## Multiple epidermal growth factor-like domains protein 10 (Megf10) in Mus musculus

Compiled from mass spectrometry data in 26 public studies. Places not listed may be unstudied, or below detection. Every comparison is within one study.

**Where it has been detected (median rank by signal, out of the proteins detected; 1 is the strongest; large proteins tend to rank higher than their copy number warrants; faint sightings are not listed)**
  cerebrospinal fluid: rank 360 of 1100 (7 studies, 250 to 470)
  blood myeloid cells: rank 2700 of 6000 (1 study)
  primary myoblasts: rank 2400 of 4100 (1 study)
  C2C12 cells: rank 3500 of 7200 (1 study)
  muscle stem cells: rank 3400 of 5900 (2 studies, 3300 to 3400)
  cerebellum: rank 3500 of 6300 (2 studies, 2400 to 4600)
  striatum: rank 5100 of 8800 (1 study)
  brain: rank 5500 of 8700 (2 studies, 4900 to 6200)
  embryonic fibroblasts: rank 6000 of 8800 (1 study)
  thalamus: rank 6100 of 8800 (1 study)

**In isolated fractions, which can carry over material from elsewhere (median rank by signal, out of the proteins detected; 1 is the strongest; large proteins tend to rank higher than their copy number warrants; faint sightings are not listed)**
  9091 pancreatic cancer cells, culture medium: rank 170 of 2700 (1 study)
  C2C12 myotubes, culture medium: rank 320 of 1200 (1 study)

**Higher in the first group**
  insulin (10 nM, 6 h) vs untreated [conditioned serum-free medium of differentiated C2C12 myotubes]: 3.2× (n=5)

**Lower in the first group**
  trametinib plus nintedanib (3 days) vs untreated [secreted proteins in concentrated culture supernatant of mouse 9091 pancreatic cancer cells]: 3.5× (n=3)
  trametinib plus nintedanib (7 days) vs untreated [secreted proteins in concentrated culture supernatant of mouse 9091 pancreatic cancer cells]: 5.3× (n=3)
  CD3/CD28 activation for 24 h vs non-stimulated, empty vector [primary CD4+ T cells from mice transduced with an empty vector]: 2.3× (n=4)
  CD3/CD28 activation for 48 h vs non-stimulated, empty vector [primary CD4+ T cells from mice transduced with an empty vector]: 2.7× (n=4)
  BB94 vs DMSO [conditioned medium of cultured pancreatic cancer cells derived from KPCP mouse tumors]: 3.8× (n=3)

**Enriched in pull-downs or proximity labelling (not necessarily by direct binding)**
  astrocyte TurboID pull-down vs tdTomato control pull-down, both PBS-injected [streptavidin pull-downs of biotinylated proteins from cortex of adult mice with astrocyte-specific AAV expression]: quantified only in TurboID PBS (n=3)
  astrocyte TurboID pull-down vs tdTomato control pull-down, both LPS-injected [streptavidin pull-downs of biotinylated proteins from cortex of adult mice with astrocyte-specific AAV expression]: quantified only in TurboID LPS (n=3)

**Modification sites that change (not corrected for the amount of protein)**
  S1122 phosphorylation (Q6DIB5): pilocarpine-induced status epilepticus vs mock treatment, both 24 h after, diazepam given to both [hippocampus of adult male C57BL/6N mice]: 1.6× lower (n=4)
  Y1048 phosphotyrosine (Q6DIB5): Fgfr2 lacking exon 18 vs full-length Fgfr2 [mouse NMuMG mammary epithelial cells stably expressing the indicated construct]: 4.6× higher (n=3)
  Y1075 and/or Y1099 phosphotyrosine (Q6DIB5): Fgfr2 lacking exon 18 vs full-length Fgfr2 [mouse NMuMG mammary epithelial cells stably expressing the indicated construct]: quantified only in Fgfr2-dE18 (n=3)